# CPAP (Centrosomal P4.1-associated protein), Homo sapiens

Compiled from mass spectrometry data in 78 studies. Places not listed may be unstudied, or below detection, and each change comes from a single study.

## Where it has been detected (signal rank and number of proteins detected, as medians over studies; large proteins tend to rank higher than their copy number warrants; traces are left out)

- chronic lymphocytic leukemia cells  rank 460 of 3000 (1 study)
- decidua  rank 630 of 1900 (1 study)
- MO3.13 cells  rank 980 of 1600 (1 study)
- macrophages  rank 1700 of 3900 (1 study)
- SW620 cells  rank 3300 of 7200 (1 study)
- MAST109 cells  rank 3800 of 8700 (1 study)
- Mast97 cells  rank 3800 of 8700 (1 study)
- KCNR cells  rank 4100 of 8700 (1 study)
- prostate cancer cells  rank 4100 of 8400 (2 studies, 1900 to 6300)
- SEM cells  rank 4000 of 8100 (1 study)
- Ewing sarcoma cells  rank 4000 of 7300 (1 study)
- LNCaP AI cells  rank 3800 of 6700 (1 study)
- OCI-Ly1 cells  rank 4200 of 7900 (1 study)
- HT-29 cells  rank 3900 of 6800 (1 study)
- ES-2 cells  rank 3300 of 4800 (1 study)
- RC-K8 cells  rank 4200 of 7800 (1 study)
- HCT116 cells  rank 4300 of 7400 (2 studies, 2600 to 5900)
- hESC-derived organoids  rank 4200 of 7200 (1 study)
- HEK293T cells  rank 4300 of 7200 (6 studies, 3000 to 5800)
- DU145 cells  rank 4000 of 6000 (1 study)
- SUM159PT cells  rank 4300 of 7200 (1 study)
- cultured breast cell line  rank 4300 of 6900 (1 study)
- HEK293 cells  rank 4400 of 7300 (5 studies, 2500 to 6000)
- embryoid bodies  rank 5100 of 9500 (1 study)
- BE(2)-C cells  rank 4700 of 7400 (1 study)
- induced pluripotent stem cells  rank 4700 of 7600 (2 studies, 3900 to 5500)
- Flp-In T-REx 293 cells  rank 5000 of 8300 (1 study)
- IMR-90 cells  rank 5100 of 8100 (1 study)
- A375 cells  rank 5400 of 9000 (1 study)
- RKO cells  rank 4800 of 7100 (2 studies, 4700 to 5000)
- KBM-7 cells  rank 5000 of 7500 (1 study)
- T-REx-293 cells  rank 5400 of 8900 (1 study)
- HAP1 cells  rank 5000 of 7200 (3 studies, 2600 to 5500)
- Jurkat cells  rank 5300 of 7700 (1 study)
- SH-SY5Y cells  rank 5900 of 9400 (3 studies, 4600 to 6200)
- embryonic stem cells  rank 6000 of 9000 (1 study)
- HT-1080 cells  rank 6200 of 8900 (1 study)

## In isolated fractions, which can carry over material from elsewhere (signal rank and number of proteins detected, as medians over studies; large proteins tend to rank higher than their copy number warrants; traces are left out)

- KE-37 cells, centrosomes  rank 890 of 3000 (1 study)

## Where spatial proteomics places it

- cytosol, including cytoskeleton  HCC827 cells, NCI-H322 cells, U251 cells
- nucleus (UniProt gives cytoplasm and cytoskeleton)  U2OS cells, Flp-In 293 cells

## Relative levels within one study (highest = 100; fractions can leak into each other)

- BT-549 cells 100, LCC2 cells 82, HCC1954 cells 75, HCC1187 cells 72, down to SK-BR-3 cells 55
- BT-549 cells 100, MDA-MB-453 cells 84, HCC1599 cells 83, MDA-MB-468 cells 68, down to SUM185PE cells 51

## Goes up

- human HEK293T cells; MG132 vs DMSO in complete medium: 2.2x (n=4)
- human HFFF-TERT fibroblasts; MG132 (from 2 h after infection) vs no MG132, in vaccinia virus infection at 12 h: 1.9x (n=3)
- human hTERT-RPE-1 cells synchronised with palbociclib; 6 h (S phase) vs 0 h after release from palbociclib arrest: 1.4x (n=2)
- human hTERT-RPE-1 cells synchronised with palbociclib; 10 h (G2) vs 0 h after release from palbociclib arrest: 1.4x (n=2)
- human hTERT-RPE-1 cells synchronised with palbociclib; 15 h (M/early G1) vs 0 h after release from palbociclib arrest: 1.6x (n=2)
- human K029A melanoma cells; pitavastatin plus GGPP vs pitavastatin alone, in BRAF-inhibitor resistant cells: 1.4x (n=3)
- early-stage non-small cell lung cancer tumours; large cell neuroendocrine carcinoma vs adenocarcinoma: 1.5x (n=10)

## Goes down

- human A375 melanoma cells; vemurafenib (24 h) vs untreated: quantified only in untreated (n=3)
- human A431 epidermoid carcinoma cells; gefitinib (48 h) vs untreated, both with control siRNA: 1.5x (n=3)
- embryoid bodies differentiated from human HS980 embryonic stem cells vs human HS980 embryonic stem cells; embryoid body differentiation vs undifferentiated stem cells: 1.5x (n=3)
- NP-40-insoluble fraction of human IMR90 lung fibroblasts; replicative senescent vs proliferative, both ATP-supplemented: quantified only in Proliferative ATP (n=4)
- human IMR90 lung fibroblasts; replicative senescence vs proliferative cells: 1.5x (n=4)
- human IMR90 lung fibroblasts; replicative senescence vs proliferative, both treated with 8 uM Bortezomib for 4 h: 1.6x (n=4)
- H9 human embryonic stem cells differentiating into induced neurons by NGN2 induction; day 4 vs day 0 of neuronal differentiation: 1.8x (n=2)
- H9 human embryonic stem cells differentiating into induced neurons by NGN2 induction; day 6 vs day 0 of neuronal differentiation: 1.4x (n=2)
- H9 human embryonic stem cells differentiating into induced neurons by NGN2 induction; day 8 vs day 0 of neuronal differentiation: 2.1x (n=2)
- H9 human embryonic stem cells differentiating into induced neurons by NGN2 induction; day 10 vs day 0 of neuronal differentiation: 2x (n=2)
- H9 human embryonic stem cells differentiating into induced neurons by NGN2 induction; day 12 vs day 0 of neuronal differentiation: 1.7x (n=2)
- human iPSC-derived cells carrying doxycycline-inducible NGN2, cultured feeder-free; day 7 of neuronal induction vs undifferentiated iPSCs: quantified only in iPSC (n=3)
- human iPSC-derived cells carrying doxycycline-inducible NGN2, cultured feeder-free; day 14 of neuronal induction vs undifferentiated iPSCs: quantified only in iPSC (n=3)
- human induced pluripotent stem cells 201B7 vs human dermal fibroblasts HDF1388 in culture; iPSC 201B7 vs parental dermal fibroblasts: 4.9x (n=3)
- human induced pluripotent stem cells differentiated into keratinocytes in culture; day 17 of differentiation vs day 0: 3.9x (n=5)
- human KOLF2.1J iPSCs differentiated into neurons in culture; day 3 of neuronal differentiation vs undifferentiated iPSCs: 1.8x (n=5)
- human KOLF2.1J iPSCs differentiated into neurons in culture; day 7 of neuronal differentiation vs undifferentiated iPSCs: 3.1x (n=5)
- human KOLF2.1J iPSCs differentiated into neurons in culture; day 10 of neuronal differentiation vs undifferentiated iPSCs: 5.6x (n=5)
- human mesenchymal stem cells during induced adipogenic differentiation; day 2 vs day 0 of adipogenic induction, no inhibitor: 2.1x (n=3)
- human MM1.S multiple myeloma cells; dexamethasone plus spironolactone 10 µM vs solvent control: 1.8x (n=4)
- human PANC-1 pancreatic cancer cells; RMC-7977 (168 h) vs DMSO: 2.1x (n=3)
- human PaTu-8988T pancreatic cancer cells; 5 uM brequinar (24 h) vs DMSO: 1.4x (n=3)
- human SH-SY5Y neuroblastoma cells; differentiation for 10 days vs undifferentiated, wild type: quantified only in WT undifferentiated (n=3)

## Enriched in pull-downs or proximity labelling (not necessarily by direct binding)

- streptavidin pull-downs of biotinylated proteins from human cells with doxycycline-inducible TurboID fusions; RAF1 catalytic domain-TurboID vs GFP-TurboID, both in full medium: 2.1x (n=3)
- streptavidin pull-downs of biotinylated proteins from human cells with doxycycline-inducible TurboID fusions; RAF1 catalytic domain-TurboID vs GFP-TurboID, both serum starved for 20 h: 2.5x (n=3)
- BioID streptavidin pull-downs of BirA*-GR from human Flp-In T-REx 293 cells vs streptavidin pull-downs of BirA* control from human Flp-In T-REx 293 cells; BirA*-GR pull-down vs BirA* alone, both vehicle-treated: 3700x (n=2)
- anti-IGF2BP3 or control IgG immunoprecipitates from human HCT116 cells; anti-IGF2BP3 pull-down vs control IgG, tunicamycin: 23x (n=3)
- streptavidin pull-downs of biotinylated proteins from human Flp-In T-REx HEK293 cells; TurboID-SCAPER pull-down vs untagged cells, both with combretastatin A4: 2.4x (n=2)
- anti-GFP pull-downs from human HEK293T cells transiently expressing GFP-fusion proteins; GFP-TRIB3 pull-down vs GFP alone: quantified only in TRIB3 WT (n=3)
- anti-GFP pull-downs from human HEK293T cells transiently expressing GFP-fusion proteins; GFP-TRIB3 N-terminal deletion pull-down vs GFP alone: quantified only in TRIB3 dN (n=3)
- anti-GFP pull-downs from human HEK293T cells transiently expressing GFP-fusion proteins; GFP-TRIB3 C-terminal deletion pull-down vs GFP alone: quantified only in TRIB3 dC (n=3)

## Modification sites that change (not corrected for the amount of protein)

- S260 phosphorylation (Q9HC77): human cardiac myocytes (HCM) in culture; 10% serum (10 min) vs untreated: 2.8x lower (n=4)
- S407 phosphorylation (Q9HC77): human RPE1 epithelial cells; DYRK1B-SFB overexpression (doxycycline, 36 h) vs DYRK1B control line: 4.4x lower (n=2)
- S469 phosphorylation (Q9HC77): human MIA PaCa-2 pancreatic cancer cells; MRTX1257 (24 h) vs DMSO: 1.3x lower (n=4)
- S469 phosphorylation (Q9HC77): human SW837 colorectal cancer cells; MRTX1257 (24 h) vs DMSO: 1.3x lower (n=4)
- S759 phosphorylation (Q9HC77): human A549-ACE2 cells; SARS-CoV-2 infection (24 h) vs mock: 1.8x lower (n=3)
- S759 phosphorylation (Q9HC77): human MIA PaCa-2 pancreatic cancer cells; MRTX1257 (24 h) vs DMSO: 2.1x lower (n=4)
- S759 phosphorylation (Q9HC77): human OVCAR5 ovarian cancer cells; cisplatin for 24 h vs untreated, V5 control cells: 1.9x lower (n=4)
- S759 phosphorylation (Q9HC77): human OVCAR5 ovarian cancer cells; cisplatin for 24 h vs untreated, V5-CT45 cells: 1.8x lower (n=4)
- S759 phosphorylation (Q9HC77): human pancreatic ductal adenocarcinoma cells; copanlisib (24 h) vs vehicle control (24 h): 2.3x lower (n=3)
- S759 phosphorylation (Q9HC77): human pancreatic ductal adenocarcinoma cells; copanlisib plus subasumstat (24 h) vs vehicle control (24 h): 2.3x lower (n=3)
- S859 phosphorylation (Q9HC77): human SU-DHL-4 cells; additional 10% serum (10 min) vs untreated: 2.7x higher (n=4)